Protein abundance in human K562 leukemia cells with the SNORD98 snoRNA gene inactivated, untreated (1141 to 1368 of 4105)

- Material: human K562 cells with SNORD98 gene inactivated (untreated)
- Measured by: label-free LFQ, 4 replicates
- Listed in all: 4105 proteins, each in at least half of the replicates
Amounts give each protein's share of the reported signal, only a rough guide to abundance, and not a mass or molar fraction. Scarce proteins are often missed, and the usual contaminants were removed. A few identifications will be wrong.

| rank | gene | protein | abundance (%) | detected in |
| --- | --- | --- | --- | --- |
| 1141 | MKI67 | Proliferation marker protein Ki-67 | 0.013 | 4/4 |
| 1142 | XPO7 | Exportin-7 | 0.013 | 4/4 |
| 1143 | GSN | Gelsolin | 0.013 | 4/4 |
| 1144 | SMC4 | Structural maintenance of chromosomes protein 4 | 0.013 | 4/4 |
| 1145 | CHERP | Calcium homeostasis endoplasmic reticulum protein | 0.013 | 4/4 |
| 1146 | RBM12 | RNA-binding protein 12 | 0.013 | 4/4 |
| 1147 | SSR3 | Translocon-associated protein subunit gamma | 0.013 | 4/4 |
| 1148 | PPOX | Protoporphyrinogen oxidase | 0.013 | 4/4 |
| 1149 | TMEM33 | Transmembrane protein 33 | 0.013 | 4/4 |
| 1150 | ACO1 | Cytoplasmic aconitate hydratase | 0.013 | 4/4 |
| 1151 | UGP2 | UTP--glucose-1-phosphate uridylyltransferase | 0.013 | 4/4 |
| 1152 | PSMD12 | 26S proteasome non-ATPase regulatory subunit 12 | 0.013 | 4/4 |
| 1153 | SEH1L | Nucleoporin SEH1 | 0.013 | 4/4 |
| 1154 | GSS | Glutathione synthetase | 0.013 | 4/4 |
| 1155 | DNM2 | Dynamin-2 | 0.013 | 4/4 |
| 1156 | BOP1 | Ribosome biogenesis protein BOP1 | 0.013 | 4/4 |
| 1157 | PGM2 | Phosphopentomutase | 0.013 | 4/4 |
| 1158 | SF3B4 | Splicing factor 3B subunit 4 | 0.013 | 4/4 |
| 1159 | NMD3 | 60S ribosomal export protein NMD3 | 0.013 | 4/4 |
| 1160 | CBX5 | Chromobox protein homolog 5 | 0.013 | 4/4 |
| 1161 | PTCD1 | Pentatricopeptide repeat-containing protein 1, mitochondrial | 0.013 | 4/4 |
| 1162 | HEATR1 | HEAT repeat-containing protein 1 | 0.013 | 4/4 |
| 1163 | HUWE1 | E3 ubiquitin-protein ligase HUWE1 | 0.013 | 4/4 |
| 1164 | PNPT1 | Polyribonucleotide nucleotidyltransferase 1, mitochondrial | 0.013 | 4/4 |
| 1165 | XPOT | Exportin-T | 0.013 | 4/4 |
| 1166 | PRKCB | Protein kinase C beta type | 0.013 | 4/4 |
| 1167 | MBNL1 | Muscleblind-like protein 1 | 0.013 | 4/4 |
| 1168 | SPCS2 | Signal peptidase complex subunit 2 | 0.013 | 4/4 |
| 1169 | NIP7 | 60S ribosome subunit biogenesis protein NIP7 homolog | 0.013 | 4/4 |
| 1170 | WDR36 | WD repeat-containing protein 36 | 0.013 | 4/4 |
| 1171 | P4HA1 | Prolyl 4-hydroxylase subunit alpha-1 | 0.013 | 4/4 |
| 1172 | DYNC1LI1 | Cytoplasmic dynein 1 light intermediate chain 1 | 0.013 | 4/4 |
| 1173 | RFC4 | Replication factor C subunit 4 | 0.013 | 4/4 |
| 1174 | MSH6 | DNA mismatch repair protein Msh6 | 0.013 | 4/4 |
| 1175 | UFD1 | Ubiquitin recognition factor in ER-associated degradation protein 1 | 0.013 | 4/4 |
| 1176 | SNX2 | Sorting nexin-2 | 0.013 | 4/4 |
| 1177 | STAT3 | Signal transducer and activator of transcription 3 | 0.013 | 4/4 |
| 1178 | ENO2 | Gamma-enolase | 0.013 | 4/4 |
| 1179 | CPSF2 | Cleavage and polyadenylation specificity factor subunit 2 | 0.013 | 4/4 |
| 1180 | TCERG1 | Transcription elongation regulator 1 | 0.013 | 4/4 |
| 1181 | EDF1 | Endothelial differentiation-related factor 1 | 0.013 | 4/4 |
| 1182 | COPS6 | COP9 signalosome complex subunit 6 | 0.013 | 4/4 |
| 1183 | EIF3E | Eukaryotic translation initiation factor 3 subunit E | 0.013 | 4/4 |
| 1184 | PRDX5 | Peroxiredoxin-5, mitochondrial | 0.013 | 4/4 |
| 1185 | ELP1 | Elongator complex protein 1 | 0.013 | 4/4 |
| 1186 | HNRNPLL | Heterogeneous nuclear ribonucleoprotein L-like | 0.013 | 4/4 |
| 1187 | ATXN2L | Ataxin-2-like protein | 0.013 | 4/4 |
| 1188 | B4DLN1 | Mitochondrial dicarboxylate carrier | 0.013 | 4/4 |
| 1189 | AIMP2 | Aminoacyl tRNA synthase complex-interacting multifunctional protein 2 | 0.013 | 4/4 |
| 1190 | PRRC2A | Protein PRRC2A | 0.013 | 4/4 |
| 1191 | MYBBP1A | Myb-binding protein 1A | 0.013 | 4/4 |
| 1192 | NOB1 | RNA-binding protein NOB1 | 0.013 | 4/4 |
| 1193 | COPZ1 | Coatomer subunit zeta-1 | 0.013 | 4/4 |
| 1194 | SMC2 | Structural maintenance of chromosomes protein 2 | 0.013 | 4/4 |
| 1195 | SLC25A21 | Mitochondrial 2-oxodicarboxylate carrier | 0.013 | 4/4 |
| 1196 | EIF2B1 | Translation initiation factor eIF2B subunit alpha | 0.013 | 4/4 |
| 1197 | STK26 | Serine/threonine-protein kinase 26 | 0.013 | 4/4 |
| 1198 | UBAC1 | Ubiquitin-associated domain-containing protein 1 | 0.013 | 4/4 |
| 1199 | TMEM109 | Voltage-gated monoatomic cation channel TMEM109 | 0.013 | 4/4 |
| 1200 | PSME3 | Proteasome activator complex subunit 3 | 0.013 | 4/4 |
| 1201 | PDHA1 | Pyruvate dehydrogenase E1 component subunit alpha, somatic form, mitochondrial | 0.013 | 4/4 |
| 1202 | EIF3M | Eukaryotic translation initiation factor 3 subunit M | 0.013 | 4/4 |
| 1203 | PGM3 | Phosphoacetylglucosamine mutase | 0.013 | 4/4 |
| 1204 | THOC6 | THO complex subunit 6 | 0.013 | 4/4 |
| 1205 | TBC1D22B/TBC1D22A | TBC1 domain family member 22B | 0.013 | 4/4 |
| 1206 | LRBA | Lipopolysaccharide-responsive and beige-like anchor protein | 0.013 | 4/4 |
| 1207 | RHOT2 | Mitochondrial Rho GTPase 2 | 0.013 | 4/4 |
| 1208 | DCTN2 | Dynactin subunit 2 | 0.013 | 4/4 |
| 1209 | PPA2 | Inorganic pyrophosphatase 2, mitochondrial | 0.013 | 4/4 |
| 1210 | GEMIN5 | Gem-associated protein 5 | 0.013 | 4/4 |
| 1211 | PDCD4 | Programmed cell death protein 4 | 0.012 | 4/4 |
| 1212 | SACM1L | Phosphatidylinositol-3-phosphatase SAC1 | 0.012 | 4/4 |
| 1213 | NOL11 | Nucleolar protein 11 | 0.012 | 4/4 |
| 1214 | TIAL1 | Nucleolysin TIAR | 0.012 | 4/4 |
| 1215 | RRP1B | Ribosomal RNA processing protein 1 homolog B | 0.012 | 4/4 |
| 1216 | SEC61B | Protein transport protein Sec61 subunit beta | 0.012 | 4/4 |
| 1217 | ALDH9A1 | 4-trimethylaminobutyraldehyde dehydrogenase | 0.012 | 4/4 |
| 1218 | ERLIN2 | Erlin-2 | 0.012 | 4/4 |
| 1219 | AHCYL1/AHCYL2 | S-adenosylhomocysteine hydrolase-like protein 1 | 0.012 | 4/4 |
| 1220 | NUP107 | Nuclear pore complex protein Nup107 | 0.012 | 4/4 |
| 1221 | CREG1 | Protein CREG1 | 0.012 | 3/4 |
| 1222 | NOC2L | Nucleolar complex protein 2 homolog | 0.012 | 4/4 |
| 1223 | WDR5 | WD repeat-containing protein 5 | 0.012 | 4/4 |
| 1224 | SBDS | Ribosome maturation protein SBDS | 0.012 | 4/4 |
| 1225 | GTF3C4 | General transcription factor 3C polypeptide 4 | 0.012 | 4/4 |
| 1226 | CKMT1A | Creatine kinase U-type, mitochondrial | 0.012 | 4/4 |
| 1227 | HSPA14 | Heat shock 70 kDa protein 14 | 0.012 | 4/4 |
| 1228 | DNAJB1 | DnaJ homolog subfamily B member 1 | 0.012 | 4/4 |
| 1229 | PITHD1 | PITH domain-containing protein 1 | 0.012 | 4/4 |
| 1230 | CCAR1 | Cell division cycle and apoptosis regulator protein 1 | 0.012 | 4/4 |
| 1231 | DHX30 | ATP-dependent RNA helicase DHX30 | 0.012 | 4/4 |
| 1232 | FCGR2A/FCGR2C | Low affinity immunoglobulin gamma Fc region receptor II-a | 0.012 | 4/4 |
| 1233 | MVD | Diphosphomevalonate decarboxylase | 0.012 | 4/4 |
| 1234 | QKI | KH domain-containing RNA-binding protein QKI | 0.012 | 4/4 |
| 1235 | CPNE3 | Copine-3 | 0.012 | 4/4 |
| 1236 | NUDCD1 | NudC domain-containing protein 1 | 0.012 | 4/4 |
| 1237 | SGTA | Small glutamine-rich tetratricopeptide repeat-containing protein alpha | 0.012 | 4/4 |
| 1238 | ANXA11 | Annexin A11 | 0.012 | 4/4 |
| 1239 | GCSH | Glycine cleavage system H protein, mitochondrial | 0.012 | 4/4 |
| 1240 | ARPC4 | Actin-related protein 2/3 complex subunit 4 | 0.012 | 4/4 |
| 1241 | SMARCB1 | SWI/SNF-related matrix-associated actin-dependent regulator of chromatin subfamily B member 1 | 0.012 | 4/4 |
| 1242 | PRPS2 | Ribose-phosphate pyrophosphokinase 2 | 0.012 | 4/4 |
| 1243 | SMARCC1 | SWI/SNF complex subunit SMARCC1 | 0.012 | 4/4 |
| 1244 | ZYX | Zyxin | 0.012 | 4/4 |
| 1245 | COASY | Bifunctional coenzyme A synthase | 0.012 | 4/4 |
| 1246 | DYNC1I2 | Cytoplasmic dynein 1 intermediate chain 2 | 0.012 | 4/4 |
| 1247 | COPG2 | Coatomer subunit gamma-2 | 0.012 | 4/4 |
| 1248 | MOGS | Mannosyl-oligosaccharide glucosidase | 0.012 | 4/4 |
| 1249 | TRIM25 | E3 ubiquitin/ISG15 ligase TRIM25 | 0.012 | 4/4 |
| 1250 | NCAPH | Condensin complex subunit 2 | 0.012 | 4/4 |
| 1251 | IARS2 | Isoleucine--tRNA ligase, mitochondrial | 0.012 | 4/4 |
| 1252 | GSTK1 | Glutathione S-transferase kappa 1 | 0.012 | 4/4 |
| 1253 | ACACA | Acetyl-CoA carboxylase 1 | 0.012 | 4/4 |
| 1254 | ATAD3B | ATPase family AAA domain-containing protein 3B | 0.012 | 4/4 |
| 1255 | ALDH1B1 | Aldehyde dehydrogenase X, mitochondrial | 0.012 | 4/4 |
| 1256 | SYPL1 | Synaptophysin like 1 | 0.012 | 4/4 |
| 1257 | TFAM | Transcription factor A, mitochondrial | 0.012 | 4/4 |
| 1258 | DSTN | Destrin | 0.012 | 4/4 |
| 1259 | PELO | Protein pelota homolog | 0.012 | 4/4 |
| 1260 | USP47 | Ubiquitin carboxyl-terminal hydrolase 47 | 0.012 | 4/4 |
| 1261 | ACBD5 | Acyl-CoA-binding domain-containing protein 5 | 0.012 | 3/4 |
| 1262 | RANBP2 | E3 SUMO-protein ligase RanBP2 | 0.012 | 4/4 |
| 1263 | PGRMC1 | Membrane-associated progesterone receptor component 1 | 0.012 | 4/4 |
| 1264 | CARHSP1 | Calcium-regulated heat-stable protein 1 | 0.012 | 4/4 |
| 1265 | RBM17 | Splicing factor 45 | 0.012 | 4/4 |
| 1266 | MAP1B | Microtubule-associated protein 1B | 0.012 | 4/4 |
| 1267 | WDR3 | WD repeat-containing protein 3 | 0.012 | 4/4 |
| 1268 | SAP18 | Histone deacetylase complex subunit SAP18 | 0.012 | 4/4 |
| 1269 | ATP5PD | ATP synthase peripheral stalk subunit d, mitochondrial | 0.012 | 4/4 |
| 1270 | OCIAD1 | OCIA domain-containing protein 1 | 0.012 | 4/4 |
| 1271 | YBX3 | Y-box-binding protein 3 | 0.012 | 4/4 |
| 1272 | GAR1 | H/ACA ribonucleoprotein complex subunit 1 | 0.012 | 4/4 |
| 1273 | SLC33A1 | Acetyl-coenzyme A transporter 1 | 0.012 | 3/4 |
| 1274 | MTHFD2 | Bifunctional methylenetetrahydrofolate dehydrogenase/cyclohydrolase, mitochondrial | 0.012 | 4/4 |
| 1275 | LYPLAL1 | Lysophospholipase-like protein 1 | 0.012 | 4/4 |
| 1276 | GCLM | Glutamate--cysteine ligase regulatory subunit | 0.012 | 4/4 |
| 1277 | MAT2B | Methionine adenosyltransferase 2 subunit beta | 0.012 | 4/4 |
| 1278 | IMPA1 | Inositol monophosphatase 1 | 0.012 | 4/4 |
| 1279 | RBM4 | RNA-binding protein 4 | 0.012 | 4/4 |
| 1280 | UBE2I | SUMO-conjugating enzyme UBC9 | 0.012 | 4/4 |
| 1281 | GIT1 | ARF GTPase-activating protein GIT1 | 0.012 | 4/4 |
| 1282 | CISD2 | CDGSH iron-sulfur domain-containing protein 2 | 0.012 | 4/4 |
| 1283 | CPNE1 | Copine-1 | 0.012 | 4/4 |
| 1284 | UFM1 | Ubiquitin-fold modifier 1 | 0.012 | 4/4 |
| 1285 | TBL2 | Transducin beta-like protein 2 | 0.012 | 4/4 |
| 1286 | RANBP3 | Ran-binding protein 3 | 0.012 | 4/4 |
| 1287 | GLB1 | Beta-galactosidase | 0.012 | 4/4 |
| 1288 | COLGALT1 | Procollagen galactosyltransferase 1 | 0.012 | 4/4 |
| 1289 | CUL9 | Cullin-9 | 0.012 | 4/4 |
| 1290 | SNAP23 | Synaptosomal-associated protein 23 | 0.011 | 4/4 |
| 1291 | RRP12 | RRP12-like protein | 0.011 | 4/4 |
| 1292 | TMOD3 | Tropomodulin-3 | 0.011 | 4/4 |
| 1293 | SNRPF | Small nuclear ribonucleoprotein F | 0.011 | 4/4 |
| 1294 | HBS1L | HBS1-like protein | 0.011 | 4/4 |
| 1295 | NDUFV1 | NADH dehydrogenase [ubiquinone] flavoprotein 1, mitochondrial | 0.011 | 4/4 |
| 1296 | SMARCC2 | SWI/SNF complex subunit SMARCC2 | 0.011 | 4/4 |
| 1297 | OXSR1 | Serine/threonine-protein kinase OSR1 | 0.011 | 4/4 |
| 1298 | PHF6 | PHD finger protein 6 | 0.011 | 4/4 |
| 1299 | NUFIP2 | FMR1-interacting protein NUFIP2 | 0.011 | 4/4 |
| 1300 | USP15 | Ubiquitin carboxyl-terminal hydrolase 15 | 0.011 | 4/4 |
| 1301 | TUT1 | Speckle targeted PIP5K1A-regulated poly(A) polymerase | 0.011 | 4/4 |
| 1302 | CLINT1 | Clathrin interactor 1 | 0.011 | 4/4 |
| 1303 | MEX3D/MEX3A/MEX3B/… | RNA-binding protein MEX3D | 0.011 | 2/4 |
| 1304 | CORO7-PAM16 | Coronin | 0.011 | 4/4 |
| 1305 | RHOC | Rho-related GTP-binding protein RhoC | 0.011 | 4/4 |
| 1306 | ERP44 | Endoplasmic reticulum resident protein 44 | 0.011 | 4/4 |
| 1307 | KIF4A | Chromosome-associated kinesin KIF4A | 0.011 | 4/4 |
| 1308 | NGDN | Neuroguidin | 0.011 | 4/4 |
| 1309 | SEC23B | Protein transport protein Sec23B | 0.011 | 4/4 |
| 1310 | PLRG1 | Pleiotropic regulator 1 | 0.011 | 4/4 |
| 1311 | PNO1 | RNA-binding protein PNO1 | 0.011 | 4/4 |
| 1312 | TOMM70 | Mitochondrial import receptor subunit TOM70 | 0.011 | 4/4 |
| 1313 | CAPZA2 | F-actin-capping protein subunit alpha-2 | 0.011 | 4/4 |
| 1314 | NDUFA10 | NADH dehydrogenase [ubiquinone] 1 alpha subcomplex subunit 10, mitochondrial | 0.011 | 4/4 |
| 1315 | CEBPZ | CCAAT/enhancer-binding protein zeta | 0.011 | 4/4 |
| 1316 | DNM1L | Dynamin-1-like protein | 0.011 | 4/4 |
| 1317 | NOMO3/NOMO2 | BOS complex subunit NOMO3 | 0.011 | 4/4 |
| 1318 | PRPF4 | U4/U6 small nuclear ribonucleoprotein Prp4 | 0.011 | 4/4 |
| 1319 | DDX23 | Probable ATP-dependent RNA helicase DDX23 | 0.011 | 4/4 |
| 1320 | PRRC1 | Protein PRRC1 | 0.011 | 4/4 |
| 1321 | DNAJA3 | DnaJ homolog subfamily A member 3, mitochondrial | 0.011 | 4/4 |
| 1322 | JPT1 | Jupiter microtubule associated homolog 1 | 0.011 | 4/4 |
| 1323 | HIC2 | Hypermethylated in cancer 2 protein | 0.011 | 4/4 |
| 1324 | RAD50 | DNA repair protein RAD50 | 0.011 | 4/4 |
| 1325 | PUS7 | Pseudouridylate synthase 7 homolog | 0.011 | 4/4 |
| 1326 | DOCK2 | Dedicator of cytokinesis protein 2 | 0.011 | 2/4 |
| 1327 | SMU1 | WD40 repeat-containing protein SMU1 | 0.011 | 4/4 |
| 1328 | DNAJC8 | DnaJ homolog subfamily C member 8 | 0.011 | 4/4 |
| 1329 | POLR1C | DNA-directed RNA polymerases I and III subunit RPAC1 | 0.011 | 4/4 |
| 1330 | RPS6KA3 | Ribosomal protein S6 kinase alpha-3 | 0.011 | 4/4 |
| 1331 | ACTN1 | Alpha-actinin-1 | 0.011 | 4/4 |
| 1332 | NAXE | NAD(P)H-hydrate epimerase | 0.011 | 4/4 |
| 1333 | ECH1 | Delta(3,5)-Delta(2,4)-dienoyl-CoA isomerase, mitochondrial | 0.011 | 4/4 |
| 1334 | NNT | NAD(P) transhydrogenase, mitochondrial | 0.011 | 4/4 |
| 1335 | SUN1 | SUN domain-containing protein 1 | 0.011 | 4/4 |
| 1336 | SART1 | U4/U6.U5 tri-snRNP-associated protein 1 | 0.011 | 4/4 |
| 1337 | CD2AP | CD2-associated protein | 0.011 | 4/4 |
| 1338 | TBRG4 | FAST kinase domain-containing protein 4 | 0.011 | 4/4 |
| 1339 | TUBG1/TUBG2 | Tubulin gamma-1 chain | 0.011 | 4/4 |
| 1340 | SRPRB | Signal recognition particle receptor subunit beta | 0.011 | 4/4 |
| 1341 | UBR5 | E3 ubiquitin-protein ligase UBR5 | 0.011 | 4/4 |
| 1342 | NHERF1 | Na(+)/H(+) exchange regulatory cofactor NHE-RF1 | 0.011 | 4/4 |
| 1343 | IFT25 | Intraflagellar transport protein 25 homolog | 0.011 | 4/4 |
| 1344 | PPP1CB | Serine/threonine-protein phosphatase PP1-beta catalytic subunit | 0.011 | 4/4 |
| 1345 | UTP15 | U3 small nucleolar RNA-associated protein 15 homolog | 0.011 | 4/4 |
| 1346 | NUBP2 | Cytosolic Fe-S cluster assembly factor NUBP2 | 0.011 | 4/4 |
| 1347 | SCAMP3 | Secretory carrier-associated membrane protein 3 | 0.011 | 4/4 |
| 1348 | SON | Protein SON | 0.011 | 4/4 |
| 1349 | PPME1 | Protein phosphatase methylesterase 1 | 0.011 | 4/4 |
| 1350 | HEBP2 | Heme-binding protein 2 | 0.011 | 4/4 |
| 1351 | PFDN2 | Prefoldin subunit 2 | 0.011 | 4/4 |
| 1352 | FLOT2 | Flotillin-2 | 0.011 | 4/4 |
| 1353 | STOM | Stomatin | 0.011 | 4/4 |
| 1354 | TRMT112 | Multifunctional methyltransferase subunit TRM112-like protein | 0.011 | 4/4 |
| 1355 | GAPVD1 | GTPase-activating protein and VPS9 domain-containing protein 1 | 0.011 | 4/4 |
| 1356 | SCAMP2 | Secretory carrier-associated membrane protein 2 | 0.011 | 4/4 |
| 1357 | PES1 | Pescadillo homolog | 0.011 | 4/4 |
| 1358 | FKBP2 | Peptidyl-prolyl cis-trans isomerase FKBP2 | 0.011 | 4/4 |
| 1359 | POR | NADPH--cytochrome P450 reductase | 0.011 | 4/4 |
| 1360 | ARFGAP2 | ADP-ribosylation factor GTPase-activating protein 2 | 0.011 | 4/4 |
| 1361 | NUP98 | Nuclear pore complex protein Nup98-Nup96 | 0.011 | 4/4 |
| 1362 | DBNL | Drebrin-like protein | 0.011 | 4/4 |
| 1363 | PAPSS1 | Bifunctional 3'-phosphoadenosine 5'-phosphosulfate synthase 1 | 0.011 | 4/4 |
| 1364 | ATP6V1H | V-type proton ATPase subunit H | 0.011 | 4/4 |
| 1365 | LAS1L | Ribosomal biogenesis protein LAS1L | 0.011 | 4/4 |
| 1366 | CDC5L | Cell division cycle 5-like protein | 0.011 | 4/4 |
| 1367 | CDK11B/CDK11A | Cyclin-dependent kinase 11B | 0.011 | 4/4 |
| 1368 | PRP4K | Serine/threonine-protein kinase PRP4 homolog | 0.011 | 4/4 |